Proteins in exosomes released by human MDA-MB-453 breast cancer cells (1 to 170 of 340)

MDA-MB-453 is a human breast cancer cell line that this study uses to represent the HER2 subtype. Exosomes were recovered from medium conditioned for 96 hours in exosome-depleted serum. They were isolated by differential ultracentrifugation ending in a washed 100,000 g pellet, and measured by label-free SWATH data-independent acquisition.

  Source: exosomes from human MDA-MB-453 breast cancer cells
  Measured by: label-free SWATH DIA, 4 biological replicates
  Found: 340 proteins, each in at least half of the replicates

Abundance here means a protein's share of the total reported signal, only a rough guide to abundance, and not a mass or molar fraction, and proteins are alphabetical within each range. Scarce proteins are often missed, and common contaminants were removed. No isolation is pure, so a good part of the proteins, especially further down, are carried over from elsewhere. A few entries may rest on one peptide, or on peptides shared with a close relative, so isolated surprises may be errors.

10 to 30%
  H2BC18; usual location: nucleus and chromosome

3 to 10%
  H2AC6; usual location: nucleus and chromosome
  H2AX; usual location: nucleus and chromosome
  H2BC11; usual location: nucleus and chromosome
  H4C1; usual location: nucleus and chromosome
  S100A16; usual location: nucleus and nucleolus

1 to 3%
  ALDOA; usual location: cytoplasm and myofibril
  ANXA2; usual location: secreted and extracellular space
  ATP1A1; usual location: cell membrane and basolateral cell membrane
  CD9; usual location: cell membrane and membrane
  CFL1; usual location: nucleus and cytoplasm
  CLTC; usual location: cytoplasmic vesicle membrane and membrane
  ENO1; usual location: cytoplasm and cell membrane
  FASN; usual location: cytoplasm and melanosome
  FLNA; usual location: cytoplasm and cell cortex
  G6PD; usual location: cytoplasm and cytosol
  GAPDH; usual location: cytoplasm and cytosol
  H2AC18; usual location: nucleus and chromosome
  S100A14; usual location: cytoplasm
  TUBA1B; usual location: cytoplasm and cytoskeleton

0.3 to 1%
  AGRN; usual location: secreted and extracellular space
  ANXA6; usual location: cytoplasm and melanosome
  CD81; usual location: cell membrane and basolateral cell membrane
  CLIC1; usual location: nucleus and cytoplasm
  DSTN
  EEF1A1; usual location: cytoplasm and nucleus
  EEF2; usual location: cytoplasm and nucleus
  EPCAM; usual location: lateral cell membrane and cell junction
  EZR; usual location: apical cell membrane and cell projection
  H2AZ1; usual location: nucleus and chromosome
  HSPA8; usual location: cytoplasm and melanosome
  IGSF8; usual location: cell membrane
  IQGAP1; usual location: cell membrane and nucleus
  ITGA2; usual location: membrane
  ITGA3; usual location: cell membrane and cell projection
  ITGB1; usual location: cell membrane and cell projection
  LDHA; usual location: cytoplasm
  MACROH2A1; usual location: nucleus and chromosome
  MYL6
  NIBAN2; usual location: cytoplasm and cytosol
  PGK1; usual location: cytoplasm and cytosol
  PKM; usual location: cytoplasm and nucleus
  PPIA; usual location: cytoplasm and secreted
  PRDX1; usual location: cytoplasm and melanosome
  PRDX2; usual location: cytoplasm
  PTGFRN; usual location: endoplasmic reticulum and Golgi
  RAP1B; usual location: cell membrane and cytoplasm
  SLC1A5; usual location: cell membrane and melanosome
  SLC3A2; usual location: apical cell membrane and cell membrane
  SUSD2; usual location: cell membrane
  TACSTD2; usual location: membrane
  THBS1; usual location: secreted and cell surface
  TUBB; usual location: cytoplasm and cytoskeleton
  VCP; usual location: cytoplasm and cytosol
  YWHAZ; usual location: cytoplasm and melanosome

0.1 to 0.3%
  ABCC4; usual location: basolateral cell membrane and apical cell membrane
  ADAM10; usual location: cell membrane and Golgi
  ANXA5
  ARF1; usual location: Golgi and synapse
  ARF6; usual location: cytoplasm and cytosol
  ARPC4; usual location: cytoplasm and cytoskeleton
  ARRDC1; usual location: cell membrane
  BANF1; usual location: nucleus and chromosome
  BST2; usual location: Golgi and cell membrane
  CA12; usual location: membrane and cell membrane
  CAPZA1; usual location: cytoplasm and cytoskeleton
  CDC42; usual location: cell membrane and cytoplasm
  CKB; usual location: cytoplasm and cytosol
  CLCA2; usual location: cell membrane and basal cell membrane
  CORO1B; usual location: cytoplasm and cytoskeleton
  EEF1A2; usual location: endoplasmic reticulum
  EHD1; usual location: recycling endosome membrane and early endosome membrane
  GDI2; usual location: cytoplasm and membrane
  GNA13; usual location: cell membrane and melanosome
  GNAI2; usual location: cytoplasm and cytoskeleton
  GNB1
  GNB2; usual location: cytoplasm and perinuclear region
  H1-2; usual location: nucleus and chromosome
  H2BC19P; usual location: nucleus and chromosome
  HRAS; usual location: cell membrane and Golgi
  HSP90AA1; usual location: nucleus and cytoplasm
  HSP90AB1; usual location: cytoplasm and melanosome
  HSPA1B; usual location: cytoplasm and cytoskeleton
  IGSF3; usual location: membrane
  ITGAV; usual location: cell membrane and cell junction
  JUP; usual location: cell junction and adherens junction
  KIF23; usual location: nucleus and cytoplasm
  MARCKSL1; usual location: cytoplasm and cytoskeleton
  NHERF1; usual location: cytoplasm and apical cell membrane
  NRAS; usual location: cell membrane and Golgi
  PDCD6IP; usual location: cytoplasm and cytosol
  PFN1; usual location: cytoplasm and cytoskeleton
  PLXNB2; usual location: cell membrane
  PROM2; usual location: apical cell membrane and basolateral cell membrane
  RAB1B; usual location: cytoplasm and membrane
  RAC1; usual location: cell membrane and melanosome
  RHOA; usual location: cell membrane and cytoplasm
  S100A11; usual location: cytoplasm and nucleus
  SDCBP; usual location: cell junction and focal adhesion
  STOM; usual location: cell membrane and cytoplasm
  STXBP3; usual location: cytoplasm and cytosol
  TFRC; usual location: cell membrane and melanosome
  TNC; usual location: secreted and extracellular space
  TSG101; usual location: cytoplasm and early endosome membrane

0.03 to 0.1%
  ACTN1; usual location: cytoplasm and cytoskeleton
  AHCY; usual location: cytoplasm and melanosome
  ANXA1; usual location: nucleus and cytoplasm
  ANXA4; usual location: zymogen granule membrane
  APOE; usual location: secreted and extracellular space
  ARPC3; usual location: cytoplasm and cytoskeleton
  ARPC5L; usual location: cytoplasm and cytoskeleton
  ATP1B1; usual location: cell membrane and apical cell membrane
  CAPZB; usual location: cytoplasm and cytoskeleton
  CCT2; usual location: cytoplasm
  CCT3; usual location: cytoplasm
  CCT4; usual location: cytoplasm and melanosome
  CCT5; usual location: cytoplasm and cytoskeleton
  CCT8; usual location: cytoplasm and cytoskeleton
  CD59; usual location: cell membrane and secreted
  CPNE3; usual location: nucleus and cytoplasm
  CRABP2; usual location: cytoplasm and endoplasmic reticulum
  CYFIP1; usual location: cytoplasm and perinuclear region
  DIP2B; usual location: cell projection and dendrite
  ERBB2; usual location: cell membrane and cell projection
  F10; usual location: secreted
  FAM234A; usual location: membrane
  GNA11; usual location: cell membrane and cytoplasm
  GNAI3; usual location: cytoplasm and cell membrane
  GNAS; usual location: cell membrane and apical cell membrane
  GNG12; usual location: cell membrane
  GPI; usual location: cytoplasm and secreted
  H1-0; usual location: nucleus and chromosome
  H1-5; usual location: nucleus and chromosome
  IMPDH2; usual location: cytoplasm and nucleus
  ITGA6; usual location: cell membrane
  ITGB3; usual location: cell membrane and cell projection
  KPNA2; usual location: cytoplasm and nucleus
  KPNB1; usual location: cytoplasm and nucleus
  LAMP2; usual location: lysosome and endosome membrane
  LSR; usual location: cell membrane and cell junction
  MYH9; usual location: cytoplasm and cytoskeleton
  NME2; usual location: cytoplasm and cell projection
  NQO1; usual location: cytoplasm and cytosol
  PAFAH1B3; usual location: cytoplasm
  PARK7; usual location: cell membrane and cytoplasm
  PCBP1; usual location: nucleus and cytoplasm
  PDIA3; usual location: endoplasmic reticulum and melanosome
  PGD; usual location: cytoplasm
  PSMA2; usual location: cytoplasm and nucleus
  PSMA5; usual location: cytoplasm and nucleus
  PSMA6; usual location: cytoplasm and nucleus
  RAB11B; usual location: recycling endosome membrane and cytoplasmic vesicle
  RAB13; usual location: cell membrane and cytoplasmic vesicle membrane
  RAB27B; usual location: membrane and late endosome
  RAB5C; usual location: cell membrane and early endosome membrane
  RAB7A; usual location: cytoplasmic vesicle and phagosome membrane
  RACGAP1; usual location: nucleus and cytoplasm
  RAP2C; usual location: cytoplasm and recycling endosome membrane
  SLC44A2; usual location: cell membrane and mitochondrion
  SMPDL3B; usual location: secreted and cell membrane
  SOD1; usual location: cytoplasm and nucleus
  TCP1; usual location: cytoplasm and cytosol
  TOP1; usual location: nucleus and nucleolus
  TPI1; usual location: cytoplasm
  TSPAN15; usual location: cell membrane and late endosome membrane
  VPS4A; usual location: late endosome membrane and midbody
  WASF2; usual location: cytoplasm and cytoskeleton
  WDR1; usual location: cytoplasm and cytoskeleton
  YWHAB; usual location: cytoplasm and melanosome
  YWHAQ; usual location: cytoplasm

The calcium-binding proteins S100A16 and S100A14 rank just below the histones. Actin-regulating proteins such as cofilin-1, filamin-A, ezrin, IQGAP1 and destrin are also prominent. The vesicle marker CD9 is high, while CD81 and syntenin-1 rank lower than in many exosome preparations. Histones at the top likely include some co-pelleted chromatin.